APZ42_011795 (Ornithine--oxo-acid aminotransferase) in Daphnia magna

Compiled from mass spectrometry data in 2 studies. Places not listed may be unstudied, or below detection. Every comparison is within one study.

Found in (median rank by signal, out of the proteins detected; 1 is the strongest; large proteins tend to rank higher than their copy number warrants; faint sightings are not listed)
  whole organism: rank 630 of 2300 (1 study)
  whole body: rank 1200 of 4400 (1 study)
  gut: rank 1600 of 5000 (1 study)